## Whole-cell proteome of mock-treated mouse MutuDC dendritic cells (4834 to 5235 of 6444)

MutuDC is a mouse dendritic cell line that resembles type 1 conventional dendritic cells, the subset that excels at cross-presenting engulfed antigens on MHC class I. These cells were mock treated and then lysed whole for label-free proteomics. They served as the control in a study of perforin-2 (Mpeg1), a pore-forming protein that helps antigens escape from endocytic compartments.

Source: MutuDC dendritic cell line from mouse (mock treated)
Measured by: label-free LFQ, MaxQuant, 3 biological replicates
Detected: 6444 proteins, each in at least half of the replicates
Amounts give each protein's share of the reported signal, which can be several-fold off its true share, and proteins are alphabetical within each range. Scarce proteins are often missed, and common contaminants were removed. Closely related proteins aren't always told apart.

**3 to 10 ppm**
Gene,Accession,Protein
Abitram,Q80ZQ9,Protein Abitram
Abr,Q5SSL4,Active breakpoint cluster region-related protein
Acd,Q5EE38,Adrenocortical dysplasia protein
Actr5,Q80US4,Actin-related protein 5
Adh1,P00329,Alcohol dehydrogenase 1
Aff4,Q9ESC8,AF4/FMR2 family member 4
Ahsa2,Q8N9S3,Activator of 90 kDa heat shock protein ATPase homolog 2
Akap8l,Q9R0L7,A-kinase anchor protein 8-like
Akirin2,B1AXD8,Akirin-2
Akr1b8,P45377,Aldose reductase-related protein 2
Aktip,Q64362,AKT-interacting protein
Alkbh3,Q8K1E6,Alpha-ketoglutarate-dependent dioxygenase alkB homolog 3
Amdhd2,Q8JZV7,N-acetylglucosamine-6-phosphate deacetylase
Anapc10,Q8K2H6,Anaphase-promoting complex subunit 10
Ankib1,Q6ZPS6,Ankyrin repeat and IBR domain-containing protein 1
Ankrd11,E9Q4F7,Ankyrin repeat domain-containing protein 11
Ankrd39,Q9D2X0,Ankyrin repeat domain-containing protein 39
Ap3s2,Q8BSZ2,AP-3 complex subunit sigma-2
Ap5z1,Q3U829,AP-5 complex subunit zeta-1
Arhgap22,Q8BL80,Rho GTPase-activating protein 22
Arhgef10,Q8C033,Rho guanine nucleotide exchange factor 10
Ark2n,Q8BH50,Protein ARK2N
Arl6,O88848,ADP-ribosylation factor-like protein 6
Ascc1,Q9D8Z1,Activating signal cointegrator 1 complex subunit 1
Atf2,P16951,Cyclic AMP-dependent transcription factor ATF-2
Atp11c,Q9QZW0,Phospholipid-transporting ATPase 11C
Atr,Q9JKK8,Serine/threonine-protein kinase ATR
Avl9,Q80U56,Late secretory pathway protein AVL9 homolog
Bard1,O70445,BRCA1-associated RING domain protein 1
Bbx,Q8VBW5,HMG box transcription factor BBX
Bcor,Q8CGN4,BCL-6 corepressor
Bicra,F8VPZ9,BRD4-interacting chromatin-remodeling complex-associated protein
Bloc1s3,Q5U5M8,Biogenesis of lysosome-related organelles complex 1 subunit 3
Bola3,Q8CEI1,BolA-like protein 3
Borcs6,Q9D6W8,BLOC-1-related complex subunit 6
C1qc,Q02105,Complement C1q subcomponent subunit C
Cab39l,Q9DB16,Calcium-binding protein 39-like
Camkk2,Q8C078,Calcium/calmodulin-dependent protein kinase kinase 2
Camlg,P49070,Guided entry of tail-anchored proteins factor CAMLG
Cant1,Q8VCF1,Soluble calcium-activated nucleotidase 1
Card19,Q9D1I2,Caspase recruitment domain-containing protein 19
Caskin2,Q8VHK1,Caskin-2
Casp9,Q8C3Q9,Caspase-9
Ccdc137,Q8R0K4,Coiled-coil domain-containing protein 137
Ccdc167,Q9D162,Coiled-coil domain-containing protein 167
Ccdc51,Q3URS9,Mitochondrial potassium channel
Ccdc90b,Q8C3X2,"Coiled-coil domain-containing protein 90B, mitochondrial"
Ccdc91,Q9D8L5,Coiled-coil domain-containing protein 91
Ccm2,Q8K2Y9,Cerebral cavernous malformations protein 2 homolog
Cdc34,Q8CFI2,Ubiquitin-conjugating enzyme E2 R1
Cdca7l,Q922M5,Cell division cycle-associated 7-like protein
Cdkn2c,Q60772,Cyclin-dependent kinase 4 inhibitor C
Cenpi,Q8K1K4,Centromere protein I
Cenpm,Q9CQA0,Centromere protein M
Cenpq,Q9CPQ5,Centromere protein Q
Cenps,Q9D084,Centromere protein S
Cep131,Q62036,Centrosomal protein of 131 kDa
Cep135,Q6P5D4,Centrosomal protein of 135 kDa
Cfap36,Q8C6E0,Cilia- and flagella-associated protein 36
Cfl2,P45591,Cofilin-2
Chchd1,Q9CQA6,Small ribosomal subunit protein mS37
Chchd5,Q9CQP3,Coiled-coil-helix-coiled-coil-helix domain-containing protein 5
Chmp2a,Q9DB34,Charged multivesicular body protein 2a
Chmp3,Q9CQ10,Charged multivesicular body protein 3
Chrac1,Q9JKP8,Chromatin accessibility complex protein 1
Ciao2a,Q9DCL2,Cytosolic iron-sulfur assembly component 2A
Cirbp,P60824,Cold-inducible RNA-binding protein
Clcn7,O70496,H(+)/Cl(-) exchange transporter 7
Clec4a,Q9QZ15,C-type lectin domain family 4 member A
Cln5,Q3UMW8,Bis(monoacylglycero)phosphate synthase CLN5
Cmss1,Q9CZT6,Protein CMSS1
Cnnm4,Q69ZF7,Metal transporter CNNM4
Cnot4,Q8BT14,CCR4-NOT transcription complex subunit 4
Coa5,Q99M07,Cytochrome c oxidase assembly factor 5
Coq3,Q8BMS4,"Ubiquinone biosynthesis O-methyltransferase, mitochondrial"
Cox6c,Q9CPQ1,Cytochrome c oxidase subunit 6C
Cpm,Q80V42,Carboxypeptidase M
Crat,P47934,Carnitine O-acetyltransferase
Crtap,Q9CYD3,Cartilage-associated protein
Cry1,P97784,Cryptochrome-1
Csnk1g3,Q8C4X2,Casein kinase I isoform gamma-3
Ctnnbip1,Q9JJN6,Beta-catenin-interacting protein 1
Cwc25,Q9DBF7,Pre-mRNA-splicing factor CWC25 homolog
Cwf19l2,Q8BG79,CWF19-like protein 2
Cyb5r4,Q3TDX8,Cytochrome b5 reductase 4
Cyp27a1,Q9DBG1,"Sterol 26-hydroxylase, mitochondrial"
Dag1,Q62165,Dystroglycan 1
Dcxr,Q91X52,L-xylulose reductase
Ddb2,Q99J79,DNA damage-binding protein 2
Ddx59,Q9DBN9,Probable ATP-dependent RNA helicase DDX59
Dhx58,Q99J87,ATP-dependent RNA helicase DHX58
Dipk1a,Q9D6I7,Divergent protein kinase domain 1A
Dis3l,Q8C0S1,DIS3-like exonuclease 1
Dph6,Q9CQ28,Diphthine--ammonia ligase
Dtnb,O70585,Dystrobrevin beta
Dtx2,Q8R3P2,Probable E3 ubiquitin-protein ligase DTX2
Dus2,Q9D7B1,tRNA-dihydrouridine(20) synthase [NAD(P)+]-like
Dusp10,Q9ESS0,Dual specificity protein phosphatase 10
Eif1a,Q60872,Eukaryotic translation initiation factor 1A
Eif4e3,Q9DBB5,Eukaryotic translation initiation factor 4E type 3
Elmod2,Q8BGF6,ELMO domain-containing protein 2
Engase,Q8BX80,Cytosolic endo-beta-N-acetylglucosaminidase
Entpd7,Q3TCT4,Ectonucleoside triphosphate diphosphohydrolase 7
Epc1,Q8C9X6,Enhancer of polycomb homolog 1
Eral1,Q9CZU4,"GTPase Era, mitochondrial"
Ercc1,P07903,DNA excision repair protein ERCC-1
Ess2,O70279,Splicing factor ESS-2 homolog
Etnk1,Q9D4V0,Ethanolamine kinase 1
Extl3,Q9WVL6,Exostosin-like 3
Fahd2a,Q3TC72,"Oxaloacetate tautomerase Fahd2a, mitochondrial"
Fam168a,Q8BGZ2,Protein FAM168A
Fam234b,Q8BYI8,Protein FAM234B
Fam32a,Q9CR80,Protein FAM32A
Fbxo38,Q8BMI0,F-box only protein 38
Fcer1g,P20491,High affinity immunoglobulin epsilon receptor subunit gamma
Fcf1,Q9CTH6,rRNA-processing protein FCF1 homolog
Fcsk,Q7TMC8,L-fucose kinase
Fdx1,P46656,"Adrenodoxin, mitochondrial"
Fdx2,Q9CPW2,"Ferredoxin-2, mitochondrial"
Fdxr,Q61578,"NADPH:adrenodoxin oxidoreductase, mitochondrial"
Fez2,Q6TYB5,Fasciculation and elongation protein zeta-2
Fibp,Q9JI19,Acidic fibroblast growth factor intracellular-binding protein
Fignl1,Q8BPY9,Fidgetin-like protein 1
Fiz1,Q9WTJ4,Flt3-interacting zinc finger protein 1
Flcn,Q8QZS3,Folliculin
Fn3krp,Q8K274,Ketosamine-3-kinase
Fnbp1l,Q8K012,Formin-binding protein 1-like
Fndc3a,Q8BX90,Fibronectin type-III domain-containing protein 3A
Fra10ac1,Q8BP78,Protein FRA10AC1 homolog
Fsd1l,Q8BYN5,FSD1-like protein
Fzr1,Q9R1K5,Fizzy-related protein homolog
G6pc3,Q6NSQ9,Glucose-6-phosphatase 3
Gale,Q8R059,UDP-glucose 4-epimerase
Galnt4,O08832,Polypeptide N-acetylgalactosaminyltransferase 4
Gan,Q8CA72,Gigaxonin
Gbp1,Q01514,Guanylate-binding protein 1
Gcc1,Q9D4H2,GRIP and coiled-coil domain-containing protein 1
Gcsh,Q91WK5,"Glycine cleavage system H protein, mitochondrial"
Gemin7,Q9CWY4,Gem-associated protein 7
Gen1,Q8BMI4,Flap endonuclease GEN homolog 1
Ggnbp2,Q5SV77,Gametogenetin-binding protein 2
Ghdc,Q99J23,GH3 domain-containing protein
Gmeb2,P58929,Glucocorticoid modulatory element-binding protein 2
Gna11,P21278,Guanine nucleotide-binding protein subunit alpha-11
Gnb4,P29387,Guanine nucleotide-binding protein subunit beta-4
Gpatch1,Q9DBM1,G patch domain-containing protein 1
Gpbp1,Q6NXH3,Vasculin
Gpsm1,Q6IR34,G-protein-signaling modulator 1
Gpt2,Q8BGT5,Alanine aminotransferase 2
Gskip,Q8BGR8,GSK3B-interacting protein
Guk1,Q64520,Guanylate kinase
Gxylt1,Q3UHH8,Glucoside xylosyltransferase 1
Habp4,Q9JKS5,Intracellular hyaluronan-binding protein 4
Haus8,Q99L00,HAUS augmin-like complex subunit 8
Helz2,E9QAM5,3'-5' exoribonuclease HELZ2
Herpud1,Q9JJK5,Homocysteine-responsive endoplasmic reticulum-resident ubiquitin-like domain member 1 protein
Hscb,Q8K3A0,Iron-sulfur cluster co-chaperone protein HscB
Hspbap1,Q8BK58,HSPB1-associated protein 1
Ifih1,Q8R5F7,Interferon-induced helicase C domain-containing protein 1
Ift25,Q9D6H2,Intraflagellar transport protein 25 homolog
Ing1,Q9QXV3,Inhibitor of growth protein 1
Ing5,Q9D8Y8,Inhibitor of growth protein 5
Inpp5f,Q8CDA1,Phosphatidylinositide phosphatase SAC2
Inpp5k,Q8C5L6,Inositol polyphosphate 5-phosphatase K
Iqsec1,Q8R0S2,IQ motif and SEC7 domain-containing protein 1
Isca1,Q9D924,"Iron-sulfur cluster assembly 1 homolog, mitochondrial"
Itfg2,Q91WI7,KICSTOR complex protein ITFG2
Itgav,P43406,Integrin alpha-V
Itprip,Q3TNL8,"Inositol 1,4,5-trisphosphate receptor-interacting protein"
Kansl2,Q8BQR4,KAT8 regulatory NSL complex subunit 2
Kat2a,Q9JHD2,Histone acetyltransferase KAT2A
Kat5,Q8CHK4,Histone acetyltransferase KAT5
Katna1,Q9WV86,Katanin p60 ATPase-containing subunit A1
Kctd5,Q8VC57,BTB/POZ domain-containing protein KCTD5
Kif3a,P28741,Kinesin-like protein KIF3A
Kifap3,P70188,Kinesin-associated protein 3
Klhl9,Q6ZPT1,Kelch-like protein 9
Klrb1b,Q99JB4,Killer cell lectin-like receptor subfamily B member 1B allele B
Knop1,Q9Z2Q2,Lysine-rich nucleolar protein 1
Lage3,Q9CR70,EKC/KEOPS complex subunit Lage3
Lgalsl,Q8VED9,Galectin-related protein
Lpcat4,Q6NVG1,Lysophospholipid acyltransferase LPCAT4
Lpp,Q8BFW7,Lipoma-preferred partner homolog
Lrrc14,Q8VC16,Leucine-rich repeat-containing protein 14
Lrrc20,Q8CI70,Leucine-rich repeat-containing protein 20
Lrrc42,Q8R2U7,Leucine-rich repeat-containing protein 42
Lyrm4,Q8K215,LYR motif-containing protein 4
Lztfl1,Q9JHQ5,Leucine zipper transcription factor-like protein 1
Mad2l1bp,Q9DCX1,MAD2L1-binding protein
Mafg,O54790,Transcription factor MafG
Man2c1,Q91W89,Alpha-mannosidase 2C1
Mapkap1,Q8BKH7,Target of rapamycin complex 2 subunit MAPKAP1
Mapkapk5,O54992,MAP kinase-activated protein kinase 5
Marchf1,Q6NZQ8,E3 ubiquitin-protein ligase MARCHF1
Mbip,Q99LQ1,MAP3K12-binding inhibitory protein 1
Mctp1,E9PV86,Multiple C2 and transmembrane domain-containing protein 1
Mcur1,Q9CXD6,Mitochondrial calcium uniporter regulator 1
Med19,Q8C1S0,Mediator of RNA polymerase II transcription subunit 19
Med28,Q920D3,Mediator of RNA polymerase II transcription subunit 28
Med30,Q9CQI9,Mediator of RNA polymerase II transcription subunit 30
Med7,Q9CZB6,Mediator of RNA polymerase II transcription subunit 7
Mef2a,Q60929,Myocyte-specific enhancer factor 2A
Mettl13,Q91YR5,eEF1A lysine and N-terminal methyltransferase
Mfsd5,Q921Y4,Molybdate-anion transporter
Mfsd6,Q8CBH5,Major facilitator superfamily domain-containing protein 6
Mical3,Q8CJ19,[F-actin]-monooxygenase MICAL3
Micall2,Q3TN34,MICAL-like protein 2
Mier1,Q5UAK0,Mesoderm induction early response protein 1
Mis18a,Q9CZJ6,Protein Mis18-alpha
Mis18bp1,Q80WQ8,Mis18-binding protein 1
Mknk1,O08605,MAP kinase-interacting serine/threonine-protein kinase 1
Mkrn1,Q9QXP6,E3 ubiquitin-protein ligase makorin-1
Mllt11,P97783,Protein AF1q
Mllt3,A2AM29,Protein AF-9
Mlxip,Q2VPU4,MLX-interacting protein
Mnt,O08789,Max-binding protein MNT
Mob2,Q8VI63,MOB kinase activator 2
Mocs2,Q9Z223,Molybdopterin synthase catalytic subunit
Mplkip,Q9D011,M-phase-specific PLK1-interacting protein
Mpp7,Q8BVD5,MAGUK p55 subfamily member 7
Mrpl17,Q9D8P4,Large ribosomal subunit protein bL17m
Mrpl42,Q9CPV3,Large ribosomal subunit protein mL42
Mrpl43,Q99N89,Large ribosomal subunit protein mL43
Mrps14,Q9CR88,Small ribosomal subunit protein uS14m
Mrps18c,Q8R2L5,Small ribosomal subunit protein bS18m
Mrps21,P58059,Small ribosomal subunit protein bS21m
Msl1,Q6PDM1,Male-specific lethal 1 homolog
Msrb1,Q9JLC3,Methionine-R-sulfoxide reductase B1
Mtmr2,Q9Z2D1,"Phosphatidylinositol-3,5-bisphosphate 3-phosphatase MTMR2"
Myo7b,Q99MZ6,Unconventional myosin-VIIb
Mzt1,Q8BUR9,Mitotic-spindle organizing protein 1
Naa11,Q3UX61,N-alpha-acetyltransferase 11
Naa16,Q9DBB4,"N-alpha-acetyltransferase 16, NatA auxiliary subunit"
Nceh1,Q8BLF1,Neutral cholesterol ester hydrolase 1
Ncoa7,Q6DFV7,Nuclear receptor coactivator 7
Ndufaf4,Q9D1H6,NADH dehydrogenase [ubiquinone] 1 alpha subcomplex assembly factor 4
Nectin1,Q9JKF6,Nectin-1
Neil3,Q8K203,Endonuclease 8-like 3
Neu1,O35657,Sialidase-1
Nfatc3,P97305,"Nuclear factor of activated T-cells, cytoplasmic 3"
Nlrp3,Q8R4B8,"NACHT, LRR and PYD domains-containing protein 3"
Nme3,Q9WV85,Nucleoside diphosphate kinase 3
Nme7,Q9QXL8,Nucleoside diphosphate kinase homolog 7
Nmnat1,Q9EPA7,Nicotinamide/nicotinic acid mononucleotide adenylyltransferase 1
Noa1,Q9JJG9,Nitric oxide-associated protein 1
Nrbf2,Q8VCQ3,Nuclear receptor-binding factor 2
Nrf1,Q9WU00,Nuclear respiratory factor 1
Nsd1,O88491,"Histone-lysine N-methyltransferase, H3 lysine-36 specific"
Ntpcr,Q9CQA9,Cancer-related nucleoside-triphosphatase homolog
Nudt16,Q6P3D0,U8 snoRNA-decapping enzyme
Nudt4/Nudt11/Nudt10,Q8R2U6,Diphosphoinositol polyphosphate phosphohydrolase 2
Orc5,Q9WUV0,Origin recognition complex subunit 5
Osbpl2,Q8BX94,Oxysterol-binding protein-related protein 2
Otud5,Q3U2S4,OTU domain-containing protein 5
P2rx7,Q9Z1M0,P2X purinoceptor 7
Pald1,P70261,Paladin
Pan2,Q8BGF7,PAN2-PAN3 deadenylation complex catalytic subunit Pan2
Pask,Q8CEE6,PAS domain-containing serine/threonine-protein kinase
Pbx1,P41778,Pre-B-cell leukemia transcription factor 1
Pdxp,P60487,Chronophin
Peds1,Q99LQ7,Plasmanylethanolamine desaturase 1
Pex3,Q9QXY9,Peroxisomal biogenesis factor 3
Pex6,Q99LC9,Peroxisomal ATPase PEX6
Phc3,Q8CHP6,Polyhomeotic-like protein 3
Phf2,Q9WTU0,Lysine-specific demethylase PHF2
Phkg2,Q9DB30,"Phosphorylase b kinase gamma catalytic chain, liver/testis isoform"
Phrf1,A6H619,PHD and RING finger domain-containing protein 1
Pi4k2b,Q8CBQ5,Phosphatidylinositol 4-kinase type 2-beta
Pik3ca,P42337,"Phosphatidylinositol 4,5-bisphosphate 3-kinase catalytic subunit alpha isoform"
Pimreg,Q8BFY7,Protein PIMREG
Pip5k1a,P70182,Phosphatidylinositol 4-phosphate 5-kinase type-1 alpha
Pithd1,Q8BWR2,PITH domain-containing protein 1
Pkib,Q04758,cAMP-dependent protein kinase inhibitor beta
Plpp1,Q61469,Phospholipid phosphatase 1
Pnkd,Q69ZP3,Probable thioesterase PNKD
Pnpo,Q91XF0,Pyridoxine-5'-phosphate oxidase
Polr2m,Q6P6I6,DNA-directed RNA polymerase II subunit GRINL1A
Pptc7,Q6NVE9,Protein phosphatase PTC7 homolog
Praf2,Q9JIG8,PRA1 family protein 2
Prkx,Q922R0,cAMP-dependent protein kinase catalytic subunit PRKX
Prmt6,Q6NZB1,Protein arginine N-methyltransferase 6
Prps2,Q9CS42,Ribose-phosphate pyrophosphokinase 2
Psmb5,O55234,Proteasome subunit beta type-5
Ptbp2,Q91Z31,Polypyrimidine tract-binding protein 2
Ptp4a2,O70274,Protein tyrosine phosphatase type IVA 2
Ptpmt1,Q66GT5,Phosphatidylglycerophosphatase and protein-tyrosine phosphatase 1
Ptpn22,P29352,Tyrosine-protein phosphatase non-receptor type 22
Ptpra,P18052,Receptor-type tyrosine-protein phosphatase alpha
Ptpre,P49446,Receptor-type tyrosine-protein phosphatase epsilon
Pts,Q9R1Z7,6-pyruvoyl tetrahydrobiopterin synthase
Q8C3W1,Q8C3W1,Uncharacterized protein C1orf198 homolog
Rab12,P35283,Ras-related protein Rab-12
Rab30,Q923S9,Ras-related protein Rab-30
Rab33b,O35963,Ras-related protein Rab-33B
Rad54l2,Q99NG0,Helicase ARIP4
Rad9a,Q9Z0F6,Cell cycle checkpoint control protein RAD9A
Raf1,Q99N57,RAF proto-oncogene serine/threonine-protein kinase
Rai1,Q61818,Retinoic acid-induced protein 1
Ralbp1,Q62172,RalA-binding protein 1
Rassf5,Q5EBH1,Ras association domain-containing protein 5
Rbmx2,Q8R0F5,"RNA-binding motif protein, X-linked 2"
Rbsn,Q80Y56,Rabenosyn-5
Rc3h1,Q4VGL6,Roquin-1
Rdh12,Q8BYK4,Retinol dehydrogenase 12
Relb,Q04863,Transcription factor RelB
Rex1bd,Q9CYZ6,Required for excision 1-B domain-containing protein
Rfk,Q8CFV9,Riboflavin kinase
Rfwd3,Q8CIK8,E3 ubiquitin-protein ligase RFWD3
Rimoc1,Q8BR90,RAB7A-interacting MON1-CCZ1 complex subunit 1
Rmdn1,Q9DCV4,Regulator of microtubule dynamics protein 1
Rmi1,Q9D4G9,RecQ-mediated genome instability protein 1
Rnf121,Q8R1Z9,E3 ubiquitin ligase Rnf121
Rnf166,Q3U9F6,E3 ubiquitin-protein ligase RNF166
Rnf25,Q9QZR0,E3 ubiquitin-protein ligase RNF25
RO60,O08848,RNA-binding protein Ro60
Rps6kb2,Q9Z1M4,Ribosomal protein S6 kinase beta-2
Rpusd2,Q149F1,Pseudouridylate synthase RPUSD2
Rpusd4,Q9CWX4,"Pseudouridylate synthase RPUSD4, mitochondrial"
Rttn,Q8R4Y8,Rotatin
S100a10,P08207,Protein S100-A10
Sash3,Q8K352,SAM and SH3 domain-containing protein 3
Sco1,Q5SUC9,"Protein SCO1 homolog, mitochondrial"
Selenok,Q9JLJ1,Selenoprotein K
Septin8,Q8CHH9,Septin-8
Serinc1,Q9QZI8,Serine incorporator 1
Serinc3,Q9QZI9,Serine incorporator 3
Sft2d2,Q8VD57,Vesicle transport protein SFT2B
Sgo1,Q9CXH7,Shugoshin 1
Siglec5,Q920G3,Sialic acid-binding Ig-like lectin 5
Sinhcaf,Q8C8M1,SIN3-HDAC complex-associated factor
Slc25a25,A2ASZ8,Mitochondrial adenyl nucleotide antiporter SLC25A25
Slc35a3,Q8R1T4,UDP-N-acetylglucosamine transporter
Slc39a6,Q8C145,Zinc transporter ZIP6
Slc66a3,Q8C6U2,Solute carrier family 66 member 3
Slc6a6,O35316,Sodium- and chloride-dependent taurine transporter
Slfn5,Q8CBA2,Schlafen family member 5
Smg6,P61406,Telomerase-binding protein EST1A
Smpdl3a,P70158,Cyclic GMP-AMP phosphodiesterase SMPDL3A
Sms,P97355,Spermine synthase
Snx14,Q8BHY8,Sorting nexin-14
Snx15,Q91WE1,Sorting nexin-15
Snx20,Q9D2Y5,Sorting nexin-20
Snx8,Q8CFD4,Sorting nexin-8
Sos1,Q62245,Son of sevenless homolog 1
Spc25,Q3UA16,Kinetochore protein Spc25
Spg7,Q3ULF4,Mitochondrial inner membrane m-AAA protease component paraplegin
Spryd7,Q3TFQ1,SPRY domain-containing protein 7
Suox,Q8R086,"Sulfite oxidase, mitochondrial"
Syce2,Q505B8,Synaptonemal complex central element protein 2
Taf12,Q8VE65,Transcription initiation factor TFIID subunit 12
Tamm41,Q3TUH1,"Phosphatidate cytidylyltransferase, mitochondrial"
Tapt1,Q4VBD2,Transmembrane anterior posterior transformation protein 1
Tatdn1,Q6P8M1,Deoxyribonuclease TATDN1
Tbc1d17,Q8BYH7,TBC1 domain family member 17
Tbc1d31,Q6NXY1,TBC1 domain family member 31
Tbrg1,Q3UB74,Transforming growth factor beta regulator 1
Ten1,Q9D7K2,CST complex subunit TEN1
Tent4b,Q68ED3,Terminal nucleotidyltransferase 4B
Thyn1,Q91YJ3,Thymocyte nuclear protein 1
Tle5,P63002,TLE family member 5
Tm2d2,Q8R0I4,TM2 domain-containing protein 2
Tmed1,Q3V009,Transmembrane emp24 domain-containing protein 1
Tmem106a,Q8VC04,Transmembrane protein 106A
Tmem135,Q9CYV5,Transmembrane protein 135
Tmem179b,Q9CY24,Transmembrane protein 179B
Tmem245,B1AZA5,Transmembrane protein 245
Tmem41b,Q8K1A5,Transmembrane protein 41B
Tram2,Q924Z5,Translocating chain-associated membrane protein 2
Trim21,Q62191,E3 ubiquitin-protein ligase TRIM21
Trim23,Q8BGX0,E3 ubiquitin-protein ligase TRIM23
Trim24,Q64127,Transcription intermediary factor 1-alpha
Trim59,Q922Y2,Tripartite motif-containing protein 59
Tsc1,Q9EP53,Hamartin
Tspyl1,O88852,Testis-specific Y-encoded-like protein 1
Tti1,Q91V83,TELO2-interacting protein 1 homolog
Tubgcp4,Q9D4F8,Gamma-tubulin complex component 4
Tubgcp5,Q8BKN5,Gamma-tubulin complex component 5
Tyw3,Q8BSA9,tRNA wybutosine-synthesizing protein 3 homolog
Ube2j2,Q6P073,Ubiquitin-conjugating enzyme E2 J2
Ubxn6,Q99PL6,UBX domain-containing protein 6
Uevld,Q3U1V6,Ubiquitin-conjugating enzyme E2 variant 3
Usf1,Q61069,Upstream stimulatory factor 1
Usp30,Q3UN04,Ubiquitin carboxyl-terminal hydrolase 30
Usp33,Q8R5K2,Ubiquitin carboxyl-terminal hydrolase 33
Utp23,Q9CX11,rRNA-processing protein UTP23 homolog
Xpc,P51612,DNA repair protein complementing XP-C cells homolog
Xpo6,Q924Z6,Exportin-6
Xxylt1,Q3U4G3,Xyloside xylosyltransferase 1
Yif1a,Q91XB7,Protein YIF1A
Yrdc,Q3U5F4,Threonylcarbamoyl-AMP synthase
Zbtb11,G5E8B9,Zinc finger and BTB domain-containing protein 11
Zcchc2,Q69ZB8,Zinc finger CCHC domain-containing protein 2
Zcchc9,Q8R1J3,Zinc finger CCHC domain-containing protein 9
Zeb1,Q64318,Zinc finger E-box-binding homeobox 1
Zfyve1,Q810J8,Zinc finger FYVE domain-containing protein 1
Zkscan1,Q8BGS3,Zinc finger protein with KRAB and SCAN domains 1
Zmiz1,Q6P1E1,Zinc finger MIZ domain-containing protein 1
Znf131,Q8K3J5,Zinc finger protein 131
Znf280c,Q6P3Y5,Zinc finger protein 280C
Znf280d,Q68FE8,Zinc finger protein 280D
Znf319,Q9ERR8,Zinc finger protein 319
Zscan21,Q07231,Zinc finger and SCAN domain-containing protein 21